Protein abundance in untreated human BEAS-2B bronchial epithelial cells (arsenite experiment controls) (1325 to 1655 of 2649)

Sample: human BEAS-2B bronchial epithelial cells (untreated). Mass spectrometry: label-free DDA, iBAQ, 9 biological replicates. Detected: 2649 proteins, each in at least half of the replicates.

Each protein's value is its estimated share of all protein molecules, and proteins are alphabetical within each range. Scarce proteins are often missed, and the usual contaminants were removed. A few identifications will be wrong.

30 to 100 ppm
  ABCE1, ATP-binding cassette sub-family E member 1
  ABHD12, Monoacylglycerol lipase ABHD12
  ACAD9, Complex I assembly factor ACAD9, mitochondrial
  ACOT9, Acyl-coenzyme A thioesterase 9, mitochondrial
  ACTR1B, Beta-centractin
  AHNAK2, Protein AHNAK2
  AK1, Adenylate kinase isoenzyme 1
  ARFGAP2, ADP-ribosylation factor GTPase-activating protein 2
  ARPC1B, Actin related protein 2/3 complex subunit 1B
  ATAD3B, ATPase family AAA domain-containing protein 3B
  BABAM1, BRISC and BRCA1-A complex member 1
  BZW1, eIF5-mimic protein 2
  CBR3, Carbonyl reductase [NADPH] 3
  CGGBP1, CGG triplet repeat-binding protein 1
  CHMP2A, Charged multivesicular body protein 2a
  CIAPIN1, Anamorsin
  CNP, 2',3'-cyclic-nucleotide 3'-phosphodiesterase
  COPB1, Coatomer subunit beta
  CPSF3, Cleavage and polyadenylation specificity factor subunit 3
  CROCC, Rootletin
  CSNK2B, Casein kinase II subunit beta
  DCTN1, Dynactin subunit 1
  DDX6, Probable ATP-dependent RNA helicase DDX6
  DPM1, Dolichol-phosphate mannosyltransferase subunit 1
  EHD2, EH domain-containing protein 2
  EIF5, Eukaryotic translation initiation factor 5
  FADS2, Acyl-CoA 6-desaturase
  FERMT2, Fermitin family homolog 2
  GAA, Lysosomal alpha-glucosidase
  GARS1, Glycine--tRNA ligase
  GEMIN2, Gem-associated protein 2
  GFPT1, Glutamine--fructose-6-phosphate aminotransferase [isomerizing] 1
  GNB4, Guanine nucleotide-binding protein subunit beta-4
  GNPDA1, Glucosamine-6-phosphate deaminase 1
  GOLPH3, Golgi phosphoprotein 3
  GORASP2, Golgi reassembly-stacking protein 2
  GRN, Progranulin
  GTF2E1, General transcription factor IIE subunit 1
  HACD2, Very-long-chain (3R)-3-hydroxyacyl-CoA dehydratase 2
  HK1, Hexokinase-1
  HPCAL1/HPCA, Hippocalcin-like protein 1
  HS1BP3, HCLS1-binding protein 3
  IK, Protein Red
  IPO9, Importin-9
  IST1, IST1 homolog
  ITPA, Inosine triphosphate pyrophosphatase
  KPNA6, Importin subunit alpha-7
  LAMC1, Laminin subunit gamma-1
  LOXL2, Lysyl oxidase homolog 2
  LRPAP1, Alpha-2-macroglobulin receptor-associated protein
  LSM1, U6 snRNA-associated Sm-like protein LSm1
  MAGT1, Dolichyl-diphosphooligosaccharide--protein glycosyltransferase subunit MAGT1
  MAP2K1, Dual specificity mitogen-activated protein kinase kinase 1
  MPZL1, Myelin protein zero-like protein 1
  MRPS27, Small ribosomal subunit protein mS27
  MTA2, Metastasis-associated protein MTA2
  MVD, Diphosphomevalonate decarboxylase
  MYOF, Myoferlin
  NCAPG, Condensin complex subunit 3
  NECAP2, Adaptin ear-binding coat-associated protein 2
  NNT, NAD(P) transhydrogenase, mitochondrial
  NSF, Vesicle-fusing ATPase
  NUDCD3, NudC domain-containing protein 3
  OGDH, 2-oxoglutarate dehydrogenase complex component E1
  OTUD6B, Deubiquitinase OTUD6B
  P4HA1, Prolyl 4-hydroxylase subunit alpha-1
  PACSIN3, Protein kinase C and casein kinase substrate in neurons protein 3
  PEG10, Retrotransposon-derived protein PEG10
  PES1, Pescadillo homolog
  PFDN6, Prefoldin subunit 6
  PGRMC1, Membrane-associated progesterone receptor component 1
  PGRMC2, Membrane-associated progesterone receptor component 2
  PKP2, Plakophilin-2
  PNMA2, Paraneoplastic antigen Ma2
  PPIC, Peptidyl-prolyl cis-trans isomerase C
  PPID, Peptidyl-prolyl cis-trans isomerase D
  PPIF, Peptidyl-prolyl cis-trans isomerase F, mitochondrial
  PPP1R8, Nuclear inhibitor of protein phosphatase 1
  PPP2R5D, Serine/threonine-protein phosphatase 2A 56 kDa regulatory subunit delta isoform
  PPP6C, Serine/threonine-protein phosphatase 6 catalytic subunit
  PRPF38A, Pre-mRNA-splicing factor 38A
  PRPSAP1, Phosphoribosyl pyrophosphate synthase-associated protein 1
  PSMB1, Proteasome subunit beta type-1
  PSPH, Phosphoserine phosphatase
  PYM1, Partner of Y14 and mago
  QKI, KH domain-containing RNA-binding protein QKI
  RAB11FIP1, Rab11 family-interacting protein 1
  RAB5B, Ras-related protein Rab-5B
  RAP1A, Ras-related protein Rap-1A
  RBM42, RNA-binding protein 42
  RCN2, Reticulocalbin-2
  RIC8A, Chaperone Ric-8A
  RING1, E3 ubiquitin-protein ligase RING1
  RNASEH2C, Ribonuclease H2 subunit C
  SAFB, Scaffold attachment factor B1
  SAR1B, Small COPII coat GTPase SAR1B
  SBDS, Ribosome maturation protein SBDS
  SCARB2, Lysosome membrane protein 2
  SF3A2, Splicing factor 3A subunit 2
  SF3B6, Splicing factor 3B subunit 6
  SLC25A1, Tricarboxylate transport protein, mitochondrial
  SMU1, WD40 repeat-containing protein SMU1
  SNX1, Sorting nexin-1
  SNX12, Sorting nexin-12
  SNX5, Sorting nexin-5
  SRP54, Signal recognition particle subunit SRP54
  SRPK1, SRSF protein kinase 1
  SSR1, Translocon-associated protein subunit alpha
  STX5, Syntaxin-5
  SWAP70, Switch-associated protein 70
  SYNJ2BP, Synaptojanin-2-binding protein
  TAGLN, Transgelin
  TMEM33, Transmembrane protein 33
  TMT1A, Thiol S-methyltransferase TMT1A
  TOP1, DNA topoisomerase 1
  TOP2B, DNA topoisomerase 2-beta
  TRMT10C, tRNA methyltransferase 10 homolog C
  TSFM, Elongation factor Ts, mitochondrial
  TSNAX, Translin-associated protein X
  UQCRFS1, Cytochrome b-c1 complex subunit Rieske, mitochondrial
  USP14, Ubiquitin carboxyl-terminal hydrolase 14
  VAPA, Vesicle-associated membrane protein-associated protein A
  VPS26A, Vacuolar protein sorting-associated protein 26A
  VPS29, Vacuolar protein sorting-associated protein 29
  YAP1, Transcriptional coactivator YAP1
  YARS1, Tyrosine--tRNA ligase, cytoplasmic
  ZC3H15, Zinc finger CCCH domain-containing protein 15
  ZNRD2, Protein ZNRD2

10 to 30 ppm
  ABCD3, ATP-binding cassette sub-family D member 3
  ABI1, Abl interactor 1
  ACADM, Medium-chain specific acyl-CoA dehydrogenase, mitochondrial
  ACIN1, Apoptotic chromatin condensation inducer in the nucleus
  ACSL1, Long-chain-fatty-acid--CoA ligase 1
  ADD1, Alpha-adducin
  ADK, Adenosine kinase
  AGPS, Alkyldihydroxyacetonephosphate synthase, peroxisomal
  AIFM1, Apoptosis-inducing factor 1, mitochondrial
  ALKBH5, RNA demethylase ALKBH5
  ANXA3, Annexin A3
  AP2A2, AP-2 complex subunit alpha-2
  ARL6IP4, ADP-ribosylation factor-like protein 6-interacting protein 4
  ATP2B4, Plasma membrane calcium-transporting ATPase 4
  ATP6V1H, V-type proton ATPase subunit H
  AXL, Tyrosine-protein kinase receptor UFO
  BCCIP, BRCA2 and CDKN1A-interacting protein
  BCLAF1, Bcl-2-associated transcription factor 1
  BRIX1, Ribosome biogenesis protein BRX1 homolog
  CAD, Multifunctional protein CAD
  CAMK2D, Calcium/calmodulin-dependent protein kinase type II subunit delta
  CAPN1, Calpain-1 catalytic subunit
  CAT, Catalase
  CBS, Cystathionine beta-synthase
  CCDC50, Coiled-coil domain-containing protein 50
  CCNB1, G2/mitotic-specific cyclin-B1
  CD2AP, CD2-associated protein
  CDK5RAP3, CDK5 regulatory subunit-associated protein 3
  CHP1, Calcineurin B homologous protein 1
  COPS2, COP9 signalosome complex subunit 2
  CTPS1, CTP synthase 1
  CYC1, Cytochrome c1, heme protein, mitochondrial
  CYP51A1, Lanosterol 14-alpha demethylase
  DCPS, m7GpppX diphosphatase
  DCTPP1, dCTP pyrophosphatase 1
  DDB1, DNA damage-binding protein 1
  DDX19A, ATP-dependent RNA helicase DDX19A
  DNAJC5, DnaJ homolog subfamily C member 5
  DNM2, Dynamin-2
  DYNLT1, Dynein light chain Tctex-type 1
  ECI2, Enoyl-CoA delta isomerase 2
  EFEMP1, EGF-containing fibulin-like extracellular matrix protein 1
  EIF2A, Eukaryotic translation initiation factor 2A
  EIF2AK2, Interferon-induced, double-stranded RNA-activated protein kinase
  EMC3, ER membrane protein complex subunit 3
  ENOPH1, Enolase-phosphatase E1
  ESD, S-formylglutathione hydrolase
  EXOSC2, Exosome complex component RRP4
  EXOSC4, Exosome complex component RRP41
  EXOSC7, Exosome complex component RRP42
  FADD, FAS-associated death domain protein
  FAF1, FAS-associated factor 1
  FAM162A, Protein FAM162A
  FHL2, Four and a half LIM domains protein 2
  FNTA, Protein farnesyltransferase/geranylgeranyltransferase type-1 subunit alpha
  FSTL1, Follistatin-related protein 1
  GADD45GIP1, Large ribosomal subunit protein mL64
  GALE, UDP-glucose 4-epimerase
  GLMN, Glomulin
  GLRX, Glutaredoxin-1
  GLRX3, Glutaredoxin-3
  GNL1, Guanine nucleotide-binding protein-like 1
  GPD2, Glycerol-3-phosphate dehydrogenase, mitochondrial
  GPKOW, G-patch domain and KOW motifs-containing protein
  GRB2, Growth factor receptor-bound protein 2
  GSTK1, Glutathione S-transferase kappa 1
  GTPBP4, GTP-binding protein 4
  GUK1, Guanylate kinase
  HM13, Signal peptide peptidase
  HSPBP1, Hsp70-binding protein 1
  HUWE1, E3 ubiquitin-protein ligase HUWE1
  IKBIP, Inhibitor of nuclear factor kappa-B kinase-interacting protein
  IMPA1, Inositol monophosphatase 1
  KIF2C, Kinesin-like protein KIF2C
  KLC1, Kinesin light chain 1
  KPNA1, Importin subunit alpha-5
  KRR1, KRR1 small subunit processome component homolog
  KRT19, Keratin, type I cytoskeletal 19
  LAGE3, EKC/KEOPS complex subunit LAGE3
  LARS1, Leucine--tRNA ligase, cytoplasmic
  LONP1, Lon protease homolog, mitochondrial
  LPAR1, Lysophosphatidic acid receptor 1
  LRRFIP1, Leucine-rich repeat flightless-interacting protein 1
  LUC7L3, Luc7-like protein 3
  MCMBP, Mini-chromosome maintenance complex-binding protein
  ME1, NADP-dependent malic enzyme
  MESD, LRP chaperone MESD
  METAP1, Methionine aminopeptidase 1
  MPG, DNA-3-methyladenine glycosylase
  MPHOSPH10, U3 small nucleolar ribonucleoprotein protein MPP10
  MRPL49, Large ribosomal subunit protein mL49
  MRRF, Ribosome-recycling factor, mitochondrial
  MSH2, DNA mismatch repair protein Msh2
  MTCH2, Mitochondrial carrier homolog 2
  MVK, Mevalonate kinase
  MYH10, Myosin-10
  NAE1, NEDD8-activating enzyme E1 regulatory subunit
  NARS1, Asparagine--tRNA ligase, cytoplasmic
  NCAPD2, Condensin complex subunit 1
  NCAPH, Condensin complex subunit 2
  NDFIP1, NEDD4 family-interacting protein 1
  NDUFS1, NADH-ubiquinone oxidoreductase 75 kDa subunit, mitochondrial
  NFYB, Nuclear transcription factor Y subunit beta
  NGDN, Neuroguidin
  NSA2, Ribosome biogenesis protein NSA2 homolog
  NUP133, Nuclear pore complex protein Nup133
  NUP35, Nucleoporin NUP35
  NUP50, Nuclear pore complex protein Nup50
  NUP88, Nuclear pore complex protein Nup88
  P3H1, Prolyl 3-hydroxylase 1
  PAFAH1B1, Platelet-activating factor acetylhydrolase IB subunit beta
  PALM2AKAP2, PALM2-AKAP2 fusion protein
  PAPSS1, Bifunctional 3'-phosphoadenosine 5'-phosphosulfate synthase 1
  PARVA, Alpha-parvin
  PCNP, PEST proteolytic signal-containing nuclear protein
  PCYT1A/PCYT1B, Choline-phosphate cytidylyltransferase A
  PDLIM7, PDZ and LIM domain protein 7
  PGM1, Phosphoglucomutase-1
  PITHD1, PITH domain-containing protein 1
  PNPO, Pyridoxine-5'-phosphate oxidase
  POGLUT3, Protein O-glucosyltransferase 3
  POLR1G, DNA-directed RNA polymerase I subunit RPA34
  POLR2I, DNA-directed RNA polymerase II subunit RPB9
  PPME1, Protein phosphatase methylesterase 1
  PPP1R13L, RelA-associated inhibitor
  PPP2CB, Serine/threonine-protein phosphatase 2A catalytic subunit beta isoform
  PPP2R2A, Serine/threonine-protein phosphatase 2A 55 kDa regulatory subunit B alpha isoform
  PRMT5, Protein arginine N-methyltransferase 5
  PRPS1, Ribose-phosphate pyrophosphokinase 1
  PRPS2, Ribose-phosphate pyrophosphokinase 2
  PSMD6, 26S proteasome non-ATPase regulatory subunit 6
  PTK7, Inactive tyrosine-protein kinase 7
  PTPN1, Tyrosine-protein phosphatase non-receptor type 1
  RAB3D, Ras-related protein Rab-3D
  RAB8B, Ras-related protein Rab-8B
  RAD21, Double-strand-break repair protein rad21 homolog
  RBM22, Pre-mRNA-splicing factor RBM22
  RCN3, Reticulocalbin-3
  RETREG2, Reticulophagy regulator 2
  RHOG, Rho-related GTP-binding protein RhoG
  RNASEH2A, Ribonuclease H2 subunit A
  RPRD1B, Regulation of nuclear pre-mRNA domain-containing protein 1B
  RRP1, Ribosomal RNA processing protein 1 homolog A
  RRP9, U3 small nucleolar RNA-interacting protein 2
  RRS1, Ribosome biogenesis regulatory protein homolog
  SACM1L, Phosphatidylinositol-3-phosphatase SAC1
  SAE1, SUMO-activating enzyme subunit 1
  SART1, U4/U6.U5 tri-snRNP-associated protein 1
  SCAMP1, Secretory carrier-associated membrane protein 1
  SEC11A, Signal peptidase complex catalytic subunit SEC11A
  SEC23A, Protein transport protein Sec23A
  SEH1L, Nucleoporin SEH1
  SF3B1, Splicing factor 3B subunit 1
  SH3GLB2, Endophilin-B2
  SLC16A3, Monocarboxylate transporter 4
  SLC25A24, Mitochondrial adenyl nucleotide antiporter SLC25A24
  SLC43A3, Equilibrative nucleobase transporter 1
  SMC3, Structural maintenance of chromosomes protein 3
  SNAPIN, SNARE-associated protein Snapin
  SNRNP200, U5 small nuclear ribonucleoprotein 200 kDa helicase
  SNRNP40, U5 small nuclear ribonucleoprotein 40 kDa protein
  SPARC, SPARC
  SPC24, Kinetochore protein Spc24
  SRI, Sorcin
  SRP19, Signal recognition particle 19 kDa protein
  SRRT, Serrate RNA effector molecule homolog
  STAT1, Signal transducer and activator of transcription 1-alpha/beta
  STAT3, Signal transducer and activator of transcription 3
  STT3B, Dolichyl-diphosphooligosaccharide--protein glycosyltransferase subunit STT3B
  STXBP1, Syntaxin-binding protein 1
  SUCLG2, Succinate--CoA ligase [GDP-forming] subunit beta, mitochondrial
  SUN2, SUN domain-containing protein 2
  SUSD2, Sushi domain-containing protein 2
  TACSTD2, Tumor-associated calcium signal transducer 2
  TAF10, Transcription initiation factor TFIID subunit 10
  TBCE, Tubulin-specific chaperone E
  TBK1, Serine/threonine-protein kinase TBK1
  TERF2IP, Telomeric repeat-binding factor 2-interacting protein 1
  TEX264, Testis-expressed protein 264
  THRAP3, Thyroid hormone receptor-associated protein 3
  THYN1, Thymocyte nuclear protein 1
  TIAL1, Nucleolysin TIAR
  TJP2, Tight junction protein 2
  TMEM165, Putative divalent cation/proton antiporter TMEM165
  TMX3, Protein disulfide-isomerase TMX3
  TNKS1BP1, 182 kDa tankyrase-1-binding protein
  TOM1L1, TOM1-like protein 1
  TOR1AIP2, Torsin-1A-interacting protein 2
  TRIP13, Pachytene checkpoint protein 2 homolog
  TRIP6, Thyroid receptor-interacting protein 6
  TSG101, Tumor susceptibility gene 101 protein
  TXNDC9, Thioredoxin domain-containing protein 9
  UAP1, UDP-N-acetylhexosamine pyrophosphorylase
  UBA2, SUMO-activating enzyme subunit 2
  UBXN7, UBX domain-containing protein 7
  UFD1, Ubiquitin recognition factor in ER-associated degradation protein 1
  USP39, Ubiquitin carboxyl-terminal hydrolase 39
  VPS28, Vacuolar protein sorting-associated protein 28 homolog
  VPS37A, Vacuolar protein sorting-associated protein 37A
  WDFY1, WD repeat and FYVE domain-containing protein 1
  WDR12, Ribosome biogenesis protein WDR12
  XPA, DNA repair protein complementing XP-A cells
  ZPR1, Zinc finger protein ZPR1